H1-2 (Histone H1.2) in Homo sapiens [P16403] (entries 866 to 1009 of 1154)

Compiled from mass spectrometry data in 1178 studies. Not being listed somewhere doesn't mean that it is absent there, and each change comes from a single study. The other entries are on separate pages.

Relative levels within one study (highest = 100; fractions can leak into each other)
- Jurkat cells 100, HEK293T cells 80, CAL-33 cells 74, SK-N-AS cells 36
- PH5CH hepatocytes 100, HepG2 cells 90, SNU-387 cells 83, Hep3B cells 63, down to HLE cells 21
- lung cancer cell lines culture medium 100, colorectal cancer cell lines culture medium 75, pancreatic cancer cell lines culture medium 56, cancer-associated fibroblasts culture medium 54
- PH5CH-LTm cells 100, PH5CH cells 83, PH5CM-LTb1 cells 81, HepG2 cells 75, down to HLE cells 17
- NBL-S cells 100, SH-SY5Y cells 37, NLF cells 19
- pancreatic stellate cells 100, PANC-1 cells 36, PANC-1 and stellate cell co-culture 35
- gastric tumor tissue immune cells 100, gastric tumor stroma 18, gastric tumor tissue 2
- fractions of neural stem cells: nucleus 100, whole 58, cytosol 22
- K562 cells 100, NOMO-1 cells 62, MOLM-16 cells 36
- fractions of MDA-MB-231 cells: small extracellular vesicles 100, blebbisomes 3, motile vesicles 1

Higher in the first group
- human A1847 ovarian cancer cells; thalidomide-degrader-resistant vs parental: 1.6-fold (n=4)
- human acute myeloid leukaemia cells; TGS1 knockdown vs control shRNA: quantified only in TGS1 knockdown (n=3)
- extracellular vesicles isolated from human amniotic fluid; term vs second trimester gestation: 3.1-fold (n=6)
- primary human brain astrocytes cultured from healthy cortical tissue; HIV-1 and SARS-CoV-2 co-infection vs mock: 1.5-fold (n=3)
- human BE(2)-C MYCN-amplified neuroblastoma cells; MitoQ vs untreated: 1.6-fold (n=3)
- cytoplasmic fraction of human BEAS-2B bronchial epithelial cells; urban particulate matter (125 µg/mL, 24 h) vs unexposed: 4.7-fold (n=3)
- large extracellular vesicles isolated from blood plasma of healthy adults; 7 days storage vs immediate processing, citrate tube: quantified only in Citrate 7 d (n=3)
- human bone marrow mesenchymal stem cells (hBMSCs) cultured on porous Ti-6Al-4V scaffolds for 24 h; TNT10 nanotube surface vs untreated titanium scaffold: 4-fold (n=3)
- brain organoids derived from human induced pluripotent stem cells; prototypic OROV BeAn infection vs mock: 1.7-fold (n=3)
- laser-capture microdissected lobular epithelium and peri-lobular stroma from breast tissue of premenopausal women; ulipristal acetate (12 weeks) vs before treatment: 2-fold (n=4)
- human C3A hepatocellular carcinoma cells; 3D culture vs 2D culture: 2.8-fold (n=3)
- human cerebral organoids derived from stem cells; day 25 vs day 0 of differentiation: 4.5-fold (n=4)
- colon tissue from colorectal cancer patients; colorectal cancer tumor vs adjacent normal tissue: 1.7-fold (n=45)
- 10-week cortical organoids differentiated from human induced pluripotent stem cells vs human induced pluripotent stem cells (UCLiOO017-A-1 line); cortical organoids (IDMA medium) vs undifferentiated iPSCs: 3-fold (n=3)
- cultured human cells (FamC set); Torin vs DMSO: 1.5-fold (n=4)
- embryoid bodies differentiated from human hi12 iPSCs vs human hi12 induced pluripotent stem cells; embryoid bodies vs iPSCs: 2-fold (n=3)
- embryoid bodies differentiated from human H9 embryonic stem cells vs human H9 embryonic stem cells; embryoid body differentiation vs undifferentiated stem cells: 1.9-fold (n=3)
- embryoid bodies differentiated from human HS980 embryonic stem cells vs human HS980 embryonic stem cells; embryoid body differentiation vs undifferentiated stem cells: 1.3-fold (n=3)
- primary normal human epidermal keratinocytes (NHEK) expanded in culture; UVA irradiation (7 days) vs unirradiated: quantified only in UVA 7 d (n=3)
- FACS-sorted erythroid cells from in vitro differentiation of human CD34+ hematopoietic stem and progenitor cells; late basophilic stage vs proerythroblast/early basophilic stage: 1.6-fold (n=4)
- FACS-sorted erythroid cells from in vitro differentiation of human CD34+ hematopoietic stem and progenitor cells; polychromatophilic stage vs late basophilic stage: 2.3-fold (n=4)
- FACS-sorted erythroid cells from in vitro differentiation of human CD34+ hematopoietic stem and progenitor cells; orthochromatic stage vs polychromatophilic stage: 1.9-fold (n=4)
- esophageal biopsies from people; active eosinophilic esophagitis vs controls without active disease: 2.2-fold (n=15)
- human gingival fibroblasts cultured in vitro; HSV-1 infection 36 h vs 0 h: 6.8-fold (n=3)
- human gingival fibroblasts cultured in vitro; HSV-1 infection 48 h vs 0 h: 5.2-fold (n=3)
- human gingival fibroblasts cultured in vitro; HSV-1 infection 72 h vs 0 h: 4.8-fold (n=3)
- human HCC827 lung adenocarcinoma cells; gefitinib-resistant HCC827/GR vs parental HCC827: quantified only in GR resistant (n=3)
- human HEK293T cells; POMGNT1 knockout vs wild type: 3.9-fold (n=5)
- human HEK293T cells; cPDS vs untreated: 1.7-fold (n=5)
- human HEK293T cells; 10-fold excess cysteine vs complete medium (24 h): 6.4-fold (n=4)
- human hematopoietic stem cells cultured ex vivo; day 11 vs day 7 of culture: 2-fold (n=4)
- human Hep3B hepatoma cells with endogenous PNPLA3 (HiBiT-tagged); PNPLA3-I148M vs wild-type PNPLA3: 1.4-fold (n=8)
- human Hep3B hepatoma cells with endogenous PNPLA3 (HiBiT-tagged); PNPLA3-I148M vs wild-type PNPLA3, both treated with oleic acid for 16 h: 1.4-fold (n=8)
- human HT-29 colorectal adenocarcinoma cells; 50 µM mitragynine (24 h) vs DMSO vehicle: 1.5-fold (n=5)
- human hTERT-RPE-1 cells synchronised with palbociclib; 10 h (G2) vs 0 h after release from palbociclib arrest: 1.5-fold (n=2)
- human hTERT-RPE-1 cells synchronised with palbociclib; 15 h (M/early G1) vs 0 h after release from palbociclib arrest: 1.5-fold (n=2)
- human imBMEP-A immortalized bone marrow erythroid progenitor cells; day 7 vs day 0 of differentiation: 4.9-fold (n=8)
- H9 human embryonic stem cells differentiating into induced neurons by NGN2 induction; day 6 vs day 0 of neuronal differentiation: 1.3-fold (n=2)
- H9 human embryonic stem cells differentiating into induced neurons by NGN2 induction; day 12 vs day 0 of neuronal differentiation: 1.3-fold (n=2)
- day-12 induced neurons derived from human H9 embryonic stem cells; FAM134A/B/C, TEX264 and CCPG1 quintuple knockout vs wild type: 1.4-fold (n=3)
- day-12 induced neurons derived from human H9 embryonic stem cells; CCPG1 loss added to FAM134A/B/C and TEX264 quadruple knockout (quintuple vs quadruple knockout): 1.3-fold (n=3)
- human induced pluripotent stem cells 201B7 vs human dermal fibroblasts HDF1388 in culture; iPSC 201B7 vs parental dermal fibroblasts: 2.1-fold (n=3)
- human KOLF2.1J iPSCs differentiated into neurons in culture; day 3 of neuronal differentiation vs undifferentiated iPSCs: 2.4-fold (n=5)
- human KOLF2.1J iPSCs differentiated into neurons in culture; day 7 of neuronal differentiation vs undifferentiated iPSCs: 2.2-fold (n=5)
- human Ff-I01 iPSCs differentiated into hepatocyte-like cells in 2D culture; day 4 of differentiation vs day 0 iPSCs: 1.5-fold (n=2)
- human Ff-I01 iPSCs differentiated into hepatocyte-like cells in 2D culture; day 9 of differentiation vs day 0 iPSCs: 1.5-fold (n=3)
- human Ff-I01 iPSCs differentiated into hepatocyte-like cells in 2D culture; day 11 of differentiation vs day 0 iPSCs: 2.1-fold (n=3)
- human K029A melanoma cells; pitavastatin plus GGPP vs pitavastatin alone, in BRAF-inhibitor resistant cells: 1.3-fold (n=3)
- NP-40-soluble proteins of human K562 cells; heat shock (1 h recovery) vs mock shock: 1.5-fold (n=3)
- human K562 cells; 10-fold excess cysteine vs complete medium (24 h): 2.2-fold (n=4)
- formalin-fixed paraffin-embedded kidney transplant biopsies from patients; T-cell-mediated rejection vs stable graft function control: 2.6-fold (n=5, technical repeats)
- human MCF7 breast cancer cells; long-term estrogen-deprived (LTED) vs parental, both serum-starved and unstimulated: 3.3-fold (n=3)
- human MCF7 breast cancer cells; long-term estrogen-deprived (LTED) cells in their own estrogen-free medium vs parental cells in normal medium: 2.8-fold (n=3)
- human MDA-MB-231 breast cancer cells; NEDD4 siRNA knockdown vs control siRNA: 1.5-fold (n=3)
- human MiaPaCa-2 pancreatic cancer cells; WEHI-092 (10 µM, 24 h) vs DMSO: 2-fold (n=5)
- mitochondria isolated from COX4I1-knockout human MOLM-13 leukemia cells; wild-type COX4I1 cDNA vs empty vector: 1.6-fold (n=3)
- human MOLM-14 acute myeloid leukemia cells; 100 nM crenolanib vs DMSO control: 1.6-fold (n=3)
- human MOLM-14 acute myeloid leukemia cells; crenolanib plus HPI-1 combination vs DMSO control: 1.4-fold (n=3)
- monocyte-derived myeloid cells from healthy human blood donors; CAF-induced MDSC vs immature dendritic cells: 2.1-fold (n=3)
- neural progenitor cells differentiated from human induced pluripotent stem cells vs human induced pluripotent stem cells; neural progenitor cells vs pluripotent stem cells: 2.2-fold (n=6)
- cytosol of blood neutrophils from people; severe COVID-19 vs healthy: 4.7-fold (n=4)
- human SW620 colorectal adenocarcinoma cells vs human SW480 colorectal adenocarcinoma cells; SW620 vs SW480 cells: 1.5-fold (n=3)
- PMA-differentiated human THP-1 macrophages; MVA infection (12 h) vs mock-infected (12 h): 1.9-fold (n=2)
- PMA-differentiated human THP-1 macrophages; MVA infection with cytosine arabinoside (12 h) vs mock-infected (12 h): 2-fold (n=2)
- human U1 promonocytic cells latently infected with HIV-1; DON vs untreated: 1.5-fold (n=3)
- human U251 glioblastoma cells; 10 µM L41 (72 h) vs untreated: 3.9-fold (n=3)
- tissue-engineered human veins; reconditioning with whole blood vs decellularized: 1.4-fold (n=15)

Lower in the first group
- human 1BR3-hTERT immortalized fibroblasts; 6 Gy irradiation (48 h) vs untreated, in PBRM1 knockout cells: 1.7-fold (n=2)
- human 22Rv1 prostate cancer cells vs human RWPE-1 benign prostate epithelial cells; 22Rv1 prostate cancer cells vs benign RWPE-1 cells, both in MEM: 2.1-fold (n=3)
- human A549 cells; PR8 wild-type influenza A virus infection vs mock: 1.5-fold (n=6)
- human A549 lung carcinoma cells; cisplatin vs dimethylformamide vehicle: 1.9-fold (n=5)
- human A549 lung carcinoma cells; PRDX6 knockdown vs control siRNA: 1.8-fold (n=3)
- human A549 lung carcinoma cells; 4 Gy ionizing radiation vs unirradiated, both control siRNA: 2.2-fold (n=3)
- human A549 lung carcinoma cells; 4 Gy ionizing radiation vs unirradiated, both PRDX6 knockdown: 1.6-fold (n=3)
- human A673 Ewing sarcoma cells with doxycycline-inducible EWSR1-FLI1 shRNA; doxycycline-induced EWSR1-FLI1 knockdown vs untreated: 2.1-fold (n=3)
- human stem cell-derived lung alveolar type II epithelial cells; nsp15 H235A EndoU mutant vs wild-type SARS-CoV-2 (72 h): 1.5-fold (n=3)
- primary B cells isolated from human peripheral blood and cultured; EBV infection (2 days) vs uninfected: 1.9-fold (n=3)
- primary B cells isolated from human peripheral blood and cultured; EBV infection (4 days) vs uninfected: 7.4-fold (n=3)
- primary B cells isolated from human peripheral blood and cultured; EBV infection (7 days) vs uninfected: 7.2-fold (n=3)
- primary B cells isolated from human peripheral blood and cultured; EBV infection (14 days) vs uninfected: 6.4-fold (n=3)
- primary B cells isolated from human peripheral blood and cultured; EBV infection (28 days) vs uninfected: 4.8-fold (n=3)
- human BE(2)-C MYCN-amplified neuroblastoma cells; DPI vs untreated: 1.6-fold (n=3)
- human Calu-3 cells; SARS-CoV-2 infection (24 h) vs mock: 1.5-fold (n=3)
- human Calu-3 lung adenocarcinoma cells; alpha variant SARS-CoV-2 (7 days) vs not infected: 2.1-fold (n=3)
- chondrocytes freshly isolated from knee cartilage of people with osteoarthritis; high-grade (degraded) vs low-grade (intact) cartilage from the same patients: 1.4-fold (n=68)
- human cerebral organoids derived from stem cells; day 70 vs day 0 of differentiation: 1.5-fold (n=4)
- human cerebral organoids derived from stem cells; day 120 vs day 0 of differentiation: 1.3-fold (n=4)
- cultured human cells; covalent PIN1 inhibitor CL41 vs DMSO: 1.4-fold (n=2)
- human neocortex-derived neuroepithelial stem cell cultures; 30 days of differentiation vs undifferentiated stem cells: 2.4-fold (n=3)
- human neocortex-derived neuroepithelial stem cell cultures; 60 days of differentiation vs undifferentiated stem cells: 5.8-fold (n=3)
- human neocortex-derived neuroepithelial stem cell cultures; 90 days of differentiation vs undifferentiated stem cells: 3.1-fold (n=3)
- human neocortex-derived neuroepithelial stem cell cultures; 120 days of differentiation vs undifferentiated stem cells: 2.4-fold (n=2)
- human DLD-1 colorectal cancer cells; miR-497-5p mimic vs negative control mimic: 1.5-fold (n=3)
- human DU145 prostate cancer cells; menadione vs untreated: 2.2-fold (n=4)
- pan-cytokeratin-positive keratinocytes laser-microdissected from FFPE skin biopsies of people; DRESS vs healthy skin: 1.6-fold (n=5)
- pan-cytokeratin-positive keratinocytes laser-microdissected from FFPE skin biopsies of people; toxic epidermal necrolysis vs healthy skin: 2.2-fold (n=5)
- human EW-1 Ewing sarcoma cells with doxycycline-inducible EWSR1-FLI1 shRNA; doxycycline-induced EWSR1-FLI1 knockdown vs untreated: 2-fold (n=3)
- human EW-7 Ewing sarcoma cells with doxycycline-inducible EWSR1-FLI1 shRNA; doxycycline-induced EWSR1-FLI1 knockdown vs untreated: 1.6-fold (n=3)
- laser-microdissected epithelial cells from human fallopian tube lesions and high-grade serous carcinoma; invasive carcinoma vs FOXJ1-negative epithelium: 2.4-fold (n=6)
- acid-extracted nuclear proteins from human H9 embryonic stem cells; naive (passage 12 of conversion) vs primed hESCs: 1.9-fold (n=4)
- acid-extracted nuclear proteins from human H9 embryonic stem cells; passage 9 of conversion vs primed hESCs: 1.8-fold (n=4)
- human HaCaT keratinocyte cell line; conditioned medium from UVA-irradiated NHEK vs from non-irradiated NHEK: 1.9-fold (n=7)
- human HAP1 cells; USP18 knockout vs wild type, both treated with IFN: 2.6-fold (n=3)
- human HAP1 cells; IFNα2a vs untreated, in USP18 knockout: 3.5-fold (n=3)
- human HCT116 colorectal carcinoma cells; Melissa officinalis extract (375 µg/ml, 48 h) vs vehicle control: 1.4-fold (n=3)
- human HCT116 colorectal cancer cells; miR-195-5p mimic vs negative control mimic: 1.7-fold (n=3)
- human HCT116 colorectal cancer cells; miR-497-5p mimic vs negative control mimic: 2.2-fold (n=3)
- human HCT-116 colon cancer cells; CB039 (24 h) vs DMSO: 1.7-fold (n=4)
- human HEK293 Flp-In T-REx cells; ATP5MG-tFT vs ILE-Deg-tFT expression: quantified only in ILE-Deg-tFT (n=4)
- mitochondria isolated from human HEK293 cells; GTPBP8 knockout vs wild type: 1.7-fold (n=3)
- human HEK293 cells; ATP5F1B knockout vs wild type: 1.6-fold (n=3)
- human HEK293T cells; OX40L overexpression vs wild type: 1.7-fold (n=4)
- human HEK293T cells; abasic-modified miR-34a vs negative control siRNA: 1.3-fold (n=5)
- human HEK293T cells; MG132 vs DMSO in cysteine-free medium: 1.5-fold (n=4)
- human induced pluripotent stem cells undergoing hepatogenic differentiation; day 12 of HC3X differentiation vs day 0 undifferentiated: 2-fold (n=4)
- human induced pluripotent stem cells undergoing hepatogenic differentiation; day 20 of HC3X differentiation vs day 0 undifferentiated: 1.7-fold (n=4)
- hepatic progenitor cells (day 9 of differentiation) derived from human embryonic stem cells; HNF4A DNA-binding domain deletion vs wild type, at day 9: 1.8-fold (n=4)
- hepatic progenitor cells (day 9 of differentiation) derived from human embryonic stem cells; HNF4A SUMO consensus motif mutant (K365R, D367A) vs wild type, at day 9: 1.5-fold (n=4)
- immature hepatocytes (day 16 of differentiation) derived from human embryonic stem cells; HNF4A DNA-binding domain deletion vs wild type, at day 16: 1.6-fold (n=4)
- human Hs578T breast cancer cells; CD44 siRNA knockdown vs control: 1.8-fold (n=3)
- human HT-1080 fibrosarcoma cells; elesclomol with CuCl2 vs vehicle (DMSO): 1.3-fold (n=3)
- human HT29 colorectal cancer cells; PHD2 and GSTP1 double knockout vs control: 1.8-fold (n=3)
- human Huh7 hepatoma cells; SARS-CoV infection (24 h) vs mock: 5.4-fold (n=3)
- human Huh7 hepatoma cells; SARS-CoV infection (48 h) vs mock: 4.5-fold (n=3)
- NP-40-soluble fraction of human IMR90 lung fibroblasts; replicative senescent vs proliferative, both ATP-supplemented: 2.6-fold (n=4)
- total lysate of human IMR90 lung fibroblasts; replicative senescent vs proliferative: 1.7-fold (n=4)
- proliferative early-passage human IMR90 lung fibroblasts; Inflachromene (5 days) vs untreated: 3.2-fold (n=3)
- proliferative early-passage human IMR90 lung fibroblasts; serum starvation (0.01% FBS, 1 day) vs complete medium: 2.1-fold (n=3)
- human IMR90 lung fibroblasts; replicative senescence vs proliferative cells: 1.9-fold (n=4)
- human IMR90 lung fibroblasts; replicative senescence vs proliferative, both treated with 8 uM Bortezomib for 4 h: 1.5-fold (n=4)
- H9 human embryonic stem cells differentiating into induced neurons by NGN2 induction; day 1 vs day 0 of neuronal differentiation: 1.8-fold (n=2)
- human iPSC-derived endothelial cells vs human induced pluripotent stem cells; iPSC-derived endothelial cells (day 21) vs undifferentiated iPSCs: 2.2-fold (n=3)
- human JeKo-1 mantle cell lymphoma cells with CRISPR activation; RNF19B activation vs non-targeting control, both after CTL019 CAR-T cells: 1.6-fold (n=3)
- human K029A melanoma cells; chronic BRAF-inhibitor resistant vs parental, both DMSO-treated: 2.2-fold (n=3)